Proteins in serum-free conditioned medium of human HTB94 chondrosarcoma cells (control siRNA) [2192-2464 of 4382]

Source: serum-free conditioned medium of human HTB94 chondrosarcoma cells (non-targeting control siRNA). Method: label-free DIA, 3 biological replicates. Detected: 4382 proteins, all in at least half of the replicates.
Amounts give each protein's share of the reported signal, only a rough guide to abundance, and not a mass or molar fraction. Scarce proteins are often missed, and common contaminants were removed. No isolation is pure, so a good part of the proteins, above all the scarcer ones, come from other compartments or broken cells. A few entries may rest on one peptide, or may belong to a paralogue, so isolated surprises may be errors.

gene	description	abundance (ppm)	seen in
CTR9	RNA polymerase-associated protein CTR9 homolog	34	3/3
CUL3	Cullin-3	33	3/3
WASF1	Actin-binding protein WASF1	33	3/3
IST1	IST1 homolog	33	3/3
NUP153	Nuclear pore complex protein Nup153	33	3/3
SRP54	Signal recognition particle subunit SRP54	33	3/3
PPP1R10	Serine/threonine-protein phosphatase 1 regulatory subunit 10	33	3/3
SHPK	Sedoheptulokinase	33	3/3
TIE1	Tyrosine-protein kinase receptor Tie-1	33	3/3
PGM2L1	Glucose 1,6-bisphosphate synthase	33	3/3
HTRA2	Serine protease HTRA2, mitochondrial	33	3/3
RAB1A	Ras-related protein Rab-1A	33	3/3
BRD4	Bromodomain-containing protein 4	33	3/3
NOL3	Nucleolar protein 3	33	3/3
SERPING1	Plasma protease C1 inhibitor	33	3/3
MSRA	Mitochondrial peptide methionine sulfoxide reductase	33	3/3
PSG4	Pregnancy-specific beta-1-glycoprotein 4	33	3/3
AGO1	Protein argonaute-1	33	3/3
B4GALT7	Beta-1,4-galactosyltransferase 7	33	3/3
ALDH16A1	Aldehyde dehydrogenase family 16 member A1	33	3/3
GNAS	Guanine nucleotide-binding protein G(s) subunit alpha isoforms XLas	33	3/3
BPNT2	Golgi-resident adenosine 3',5'-bisphosphate 3'-phosphatase	33	3/3
HIF1AN	Hypoxia-inducible factor 1-alpha inhibitor	33	3/3
FKBP8	Peptidyl-prolyl cis-trans isomerase FKBP8	33	3/3
CMAS	N-acylneuraminate cytidylyltransferase	33	3/3
LPA	Apolipoprotein(a)	33	3/3
DERA	Deoxyribose-phosphate aldolase	33	3/3
MAGED2	Melanoma-associated antigen D2	33	3/3
USP8	Ubiquitin carboxyl-terminal hydrolase 8	32	3/3
TRHDE	Thyrotropin-releasing hormone-degrading ectoenzyme	32	3/3
INTS14	Integrator complex subunit 14	32	3/3
LAMTOR3	Ragulator complex protein LAMTOR3	32	3/3
TRIOBP	TRIO and F-actin-binding protein	32	3/3
DNAJB4	DnaJ homolog subfamily B member 4	32	3/3
ACTR10	Actin-related protein 10	32	3/3
WASHC3	WASH complex subunit 3	32	3/3
DNAAF10	Dynein axonemal assembly factor 10	32	3/3
CTBP2	C-terminal-binding protein 2	32	3/3
SEPTIN6	Septin-6	32	3/3
KLKB1	Plasma kallikrein	32	3/3
AGO2	Protein argonaute-2	32	3/3
WDR48	WD repeat-containing protein 48	32	3/3
TIMM9	Mitochondrial import inner membrane translocase subunit Tim9	32	3/3
DFFA	DNA fragmentation factor subunit alpha	32	3/3
NOP10	H/ACA ribonucleoprotein complex subunit 3	32	3/3
TRMT6	tRNA (adenine(58)-N(1))-methyltransferase non-catalytic subunit TRM6	32	3/3
WDR91	WD repeat-containing protein 91	32	3/3
PGAM5	Serine/threonine-protein phosphatase PGAM5, mitochondrial	32	3/3
BCL2L13	Bcl-2-like protein 13	32	3/3
EXOSC10	Exosome complex component 10	32	3/3
ASF1A	Histone chaperone ASF1A	32	3/3
M6PR	Cation-dependent mannose-6-phosphate receptor	32	3/3
FOCAD	Focadhesin	32	3/3
SMN1	Survival motor neuron protein	32	3/3
CWC15	Spliceosome-associated protein CWC15 homolog	32	3/3
INF2	Inverted formin-2	32	3/3
KYNU	Kynureninase	32	3/3
PLRG1	Pleiotropic regulator 1	31	3/3
EXOSC1	Exosome complex component CSL4	31	3/3
UBR4	E3 ubiquitin-protein ligase UBR4	31	3/3
TCN2	Transcobalamin-2	31	3/3
CUL5	Cullin-5	31	3/3
RGMB	Repulsive guidance molecule B	31	3/3
MGAT4B	Alpha-1,3-mannosyl-glycoprotein 4-beta-N-acetylglucosaminyltransferase B	31	3/3
BUD31	Protein BUD31 homolog	31	3/3
LMO7	LIM domain only protein 7	31	3/3
NUDT3	Diphosphoinositol polyphosphate phosphohydrolase 1	31	3/3
ATP6V1C1	V-type proton ATPase subunit C 1	31	3/3
UBE3A	Ubiquitin-protein ligase E3A	31	3/3
ADA	Adenosine deaminase	31	3/3
RIDA	2-iminobutanoate/2-iminopropanoate deaminase	31	3/3
GAA	Lysosomal alpha-glucosidase	31	3/3
BABAM2	BRISC and BRCA1-A complex member 2	31	3/3
TPMT	Thiopurine S-methyltransferase	31	3/3
F2R	Proteinase-activated receptor 1	31	3/3
MANF	Mesencephalic astrocyte-derived neurotrophic factor	31	3/3
RTF1	RNA polymerase-associated protein RTF1 homolog	31	3/3
NRAS	GTPase NRas	31	3/3
BUD23	18S rRNA (guanine-N(7))-methyltransferase	31	3/3
ARFGAP1	ADP-ribosylation factor GTPase-activating protein 1	31	3/3
BRIX1	Ribosome biogenesis protein BRX1 homolog	31	3/3
BPGM	Bisphosphoglycerate mutase	31	3/3
MAN2B1	Lysosomal alpha-mannosidase	31	3/3
PALS2	Protein PALS2	31	3/3
TOP2B	DNA topoisomerase 2-beta	31	3/3
SIN3A	Paired amphipathic helix protein Sin3a	31	3/3
EML3	Echinoderm microtubule-associated protein-like 3	31	3/3
NFYC	Nuclear transcription factor Y subunit gamma	31	3/3
CHMP3	Charged multivesicular body protein 3	31	3/3
COL3A1	Collagen alpha-1(III) chain	31	3/3
OCRL	Inositol polyphosphate 5-phosphatase OCRL	31	3/3
NUDT19	Acyl-coenzyme A diphosphatase NUDT19	31	3/3
TBC1D13	TBC1 domain family member 13	31	3/3
AMPH	Amphiphysin	31	3/3
C1GALT1C1	C1GALT1-specific chaperone 1	30	3/3
SNX3	Sorting nexin-3	30	3/3
PBK	Lymphokine-activated killer T-cell-originated protein kinase	30	3/3
RPL39/RPL39P5	Large ribosomal subunit protein eL39	30	3/3
SSU72	RNA polymerase II subunit A C-terminal domain phosphatase SSU72	30	3/3
PHF6	PHD finger protein 6	30	3/3
ALAD	Delta-aminolevulinic acid dehydratase	30	3/3
NAPG	Gamma-soluble NSF attachment protein	30	3/3
SUPT6H	Transcription elongation factor SPT6	30	3/3
UTP25	U3 small nucleolar RNA-associated protein 25 homolog	30	3/3
UBR7	Putative E3 ubiquitin-protein ligase UBR7	30	3/3
LYG2	Lysozyme g-like protein 2	30	3/3
DDX27	Probable ATP-dependent RNA helicase DDX27	30	3/3
NRG1	Pro-neuregulin-1, membrane-bound isoform	30	3/3
CCAR1	Cell division cycle and apoptosis regulator protein 1	30	3/3
ULK1	Serine/threonine-protein kinase ULK1	30	3/3
C8orf33	UPF0488 protein C8orf33	30	3/3
S100A8	Protein S100-A8	30	2/3
POLR1F	DNA-directed RNA polymerase I subunit RPA43	30	3/3
URM1	Ubiquitin-related modifier 1	30	3/3
AKAP8L	A-kinase anchor protein 8-like	30	3/3
PARN	Poly(A)-specific ribonuclease PARN	30	3/3
LCMT1	Leucine carboxyl methyltransferase 1	30	3/3
PREPL	Prolyl endopeptidase-like	30	3/3
VPS33A	Vacuolar protein sorting-associated protein 33A	30	3/3
COL6A2	Collagen alpha-2(VI) chain	30	3/3
SPECC1L	Cytospin-A	30	3/3
PRPSAP1	Phosphoribosyl pyrophosphate synthase-associated protein 1	30	3/3
IGFL1	Insulin growth factor-like family member 1	30	3/3
S100A3	Protein S100-A3	30	3/3
GINS2	DNA replication complex GINS protein PSF2	30	3/3
POR	NADPH--cytochrome P450 reductase	30	3/3
PRAG1	Inactive tyrosine-protein kinase PRAG1	30	3/3
SP100	Nuclear autoantigen Sp-100	30	3/3
SMC3	Structural maintenance of chromosomes protein 3	30	3/3
GAMT	Guanidinoacetate N-methyltransferase	30	3/3
HIP1R	Huntingtin-interacting protein 1-related protein	30	3/3
MMS19	MMS19 nucleotide excision repair protein homolog	29	3/3
POLR2B	DNA-directed RNA polymerase II subunit RPB2	29	3/3
ARF5	ADP-ribosylation factor 5	29	3/3
GGA1	ADP-ribosylation factor-binding protein GGA1	29	3/3
INPPL1	Phosphatidylinositol 3,4,5-trisphosphate 5-phosphatase 2	29	3/3
MVB12A	Multivesicular body subunit 12A	29	3/3
CRYBG1	Beta/gamma crystallin domain-containing protein 1	29	3/3
ATP5F1D	ATP synthase F(1) complex subunit delta, mitochondrial	29	3/3
LARS2	Leucine--tRNA ligase, mitochondrial	29	3/3
DHX16	Pre-mRNA-splicing factor ATP-dependent RNA helicase DHX16	29	3/3
COMMD6	COMM domain-containing protein 6	29	3/3
DIDO1	Death-inducer obliterator 1	29	3/3
GNL1	Guanine nucleotide-binding protein-like 1	29	3/3
HSPA4L	Heat shock 70 kDa protein 4L	29	3/3
CFI	Complement factor I	29	3/3
INTS3	Integrator complex subunit 3	29	3/3
THG1L	Probable tRNA(His) guanylyltransferase	29	3/3
PDXP	Chronophin	29	3/3
UBE2D1/UBE2D4	Ubiquitin-conjugating enzyme E2 D1	29	3/3
RRP12	RRP12-like protein	29	3/3
PIK3IP1	Phosphoinositide-3-kinase-interacting protein 1	29	3/3
NXT2	NTF2-related export protein 2	29	3/3
DPCD	Protein DPCD	29	3/3
SMYD5	Protein-lysine N-trimethyltransferase SMYD5	29	3/3
SORBS3	Vinexin	29	3/3
COMMD9	COMM domain-containing protein 9	29	3/3
BYSL	Bystin	29	3/3
PAWR	PRKC apoptosis WT1 regulator protein	29	3/3
EPHB6	Ephrin type-B receptor 6	29	3/3
NFU1	NFU1 iron-sulfur cluster scaffold homolog, mitochondrial	29	3/3
HSPB8	Heat shock protein beta-8	29	3/3
CLUH	Clustered mitochondria protein homolog	29	3/3
GPKOW	G-patch domain and KOW motifs-containing protein	29	3/3
SGCE	Epsilon-sarcoglycan	29	3/3
SORT1	Sortilin	29	3/3
NUP58	Nucleoporin p58/p45	29	3/3
MTHFD1L	Monofunctional C1-tetrahydrofolate synthase, mitochondrial	29	3/3
OGFR	Opioid growth factor receptor	29	3/3
NUP43	Nucleoporin Nup43	29	3/3
ABCF2	ATP-binding cassette sub-family F member 2	29	3/3
CPSF4	Cleavage and polyadenylation specificity factor subunit 4	29	3/3
PHB1	Prohibitin 1	29	3/3
TRIR	Telomerase RNA component interacting RNase	29	3/3
NDUFV2	NADH dehydrogenase [ubiquinone] flavoprotein 2, mitochondrial	29	3/3
TP53BP1	TP53-binding protein 1	29	3/3
FAM98A	Protein FAM98A	29	3/3
MYO1E	Unconventional myosin-Ie	29	3/3
NEDD4	E3 ubiquitin-protein ligase NEDD4	29	3/3
NEXN	Nexilin	28	3/3
DHX29	ATP-dependent RNA helicase DHX29	28	3/3
GBP1	Guanylate-binding protein 1	28	3/3
NLE1	Notchless protein homolog 1	28	3/3
SMARCA2	SWI/SNF-related matrix-associated actin-dependent regulator of chromatin subfamily A member 2	28	3/3
SLIRP	SRA stem-loop-interacting RNA-binding protein, mitochondrial	28	3/3
HINT2	Adenosine 5'-monophosphoramidase HINT2	28	3/3
GALK2	N-acetylgalactosamine kinase	28	3/3
TIA1	Cytotoxic granule associated RNA binding protein TIA1	28	3/3
CT45A6/CT45A5/CT45A10/…	Cancer/testis antigen family 45 member A6	28	3/3
RBM5	RNA-binding protein 5	28	3/3
HEXIM1	Protein HEXIM1	28	3/3
PDHB	Pyruvate dehydrogenase E1 component subunit beta, mitochondrial	28	3/3
PDCL3	Phosducin-like protein 3	28	3/3
SPRING1	SREBP regulating gene protein	28	3/3
WDR45B	WD repeat domain phosphoinositide-interacting protein 3	28	3/3
YTHDF2	YTH domain-containing family protein 2	28	3/3
KCTD14	BTB/POZ domain-containing protein KCTD14	28	3/3
AKT1S1	Proline-rich AKT1 substrate 1	28	3/3
SNRPC	U1 small nuclear ribonucleoprotein C	28	3/3
POLR2A	DNA-directed RNA polymerase II subunit RPB1	28	3/3
FBXW11	F-box/WD repeat-containing protein 11	28	3/3
XPO4	Exportin-4	28	3/3
GPALPP1	GPALPP motifs-containing protein 1	28	3/3
POLR2I	DNA-directed RNA polymerase II subunit RPB9	28	3/3
XPNPEP3	Xaa-Pro aminopeptidase 3	28	3/3
RNPS1	RNA-binding protein with serine-rich domain 1	28	3/3
CC2D1A	Coiled-coil and C2 domain-containing protein 1A	28	3/3
SCP2	Sterol carrier protein 2	28	3/3
HTATSF1	17S U2 SnRNP complex component HTATSF1	28	3/3
FAF2	FAS-associated factor 2	28	3/3
RMDN3	Regulator of microtubule dynamics protein 3	28	3/3
MRI1	Methylthioribose-1-phosphate isomerase	28	3/3
CANX	Calnexin	28	3/3
NELFE	Negative elongation factor E	28	3/3
ELP2	Elongator complex protein 2	28	3/3
SMARCE1	SWI/SNF-related matrix-associated actin-dependent regulator of chromatin subfamily E member 1	28	3/3
POLR2L	DNA-directed RNA polymerases I, II, and III subunit RPABC5	28	3/3
PQBP1	Polyglutamine-binding protein 1	28	3/3
ATXN7L3B	Ataxin-7-like protein 3B	28	3/3
TXNDC9	Thioredoxin domain-containing protein 9	28	3/3
NUP88	Nuclear pore complex protein Nup88	28	3/3
HDGFL3	Hepatoma-derived growth factor-related protein 3	28	3/3
PACS1	Phosphofurin acidic cluster sorting protein 1	28	3/3
CSMD2	CUB and sushi domain-containing protein 2	28	3/3
RBM26	RNA-binding protein 26	28	3/3
BOP1	Ribosome biogenesis protein BOP1	28	3/3
PALM2AKAP2	PALM2-AKAP2 fusion protein	28	3/3
RNMT	mRNA cap guanine-N(7) methyltransferase	28	3/3
NMD3	60S ribosomal export protein NMD3	28	3/3
CDK5RAP3	CDK5 regulatory subunit-associated protein 3	28	3/3
MFAP1	Microfibrillar-associated protein 1	27	3/3
MPHOSPH6	M-phase phosphoprotein 6	27	3/3
CHST3	Carbohydrate sulfotransferase 3	27	3/3
MTMR9	Myotubularin-related protein 9	27	3/3
ENG	Endoglin	27	3/3
PAXX	Protein PAXX	27	3/3
ANXA6	Annexin A6	27	3/3
LBR	Delta(14)-sterol reductase LBR	27	3/3
FBXL18	F-box/LRR-repeat protein 18	27	3/3
GTPBP4	GTP-binding protein 4	27	3/3
ENPP2	Autotaxin	27	3/3
GCNT2	N-acetyllactosaminide beta-1,6-N-acetylglucosaminyl-transferase	27	3/3
APPL2	DCC-interacting protein 13-beta	27	3/3
NUDT1	Oxidized purine nucleoside triphosphate hydrolase	27	3/3
MAGEC1	Melanoma-associated antigen C1	27	3/3
MINDY3	Ubiquitin carboxyl-terminal hydrolase MINDY-3	27	3/3
C1orf122	Uncharacterized protein C1orf122	27	3/3
EIF2B3	Translation initiation factor eIF2B subunit gamma	27	3/3
ZC3HAV1	Zinc finger CCCH-type antiviral protein 1	27	3/3
ITGAX	Integrin alpha-X	27	3/3
INTS13	Integrator complex subunit 13	27	3/3
GOLGA3	Golgin subfamily A member 3	27	3/3
WASHC2A	WASH complex subunit 2A	27	3/3
WDR13	WD repeat-containing protein 13	27	3/3
H1-10	Histone H1.10	27	3/3
ACYP2	Acylphosphatase-2	27	3/3
DCXR	L-xylulose reductase	27	3/3
LEMD2	LEM domain-containing protein 2	27	3/3
RAD50	DNA repair protein RAD50	27	3/3
DCAF1	DDB1- and CUL4-associated factor 1	27	3/3
WDR55	WD repeat-containing protein 55	27	3/3
RABGGTA	Geranylgeranyl transferase type-2 subunit alpha	27	3/3
MANEA	Glycoprotein endo-alpha-1,2-mannosidase	27	3/3
GALM	Galactose mutarotase	27	3/3
IL6ST	Interleukin-6 receptor subunit beta	27	3/3
ERC1	ELKS/Rab6-interacting/CAST family member 1	27	3/3
NUP107	Nuclear pore complex protein Nup107	27	3/3
WASL	Actin nucleation-promoting factor WASL	27	3/3
REG4	Regenerating islet-derived protein 4	27	3/3
EXOSC3	Exosome complex component RRP40	27	3/3
AAMDC	Mth938 domain-containing protein	27	3/3
SRPK1	SRSF protein kinase 1	27	3/3
PRKCI	Protein kinase C iota type	27	2/3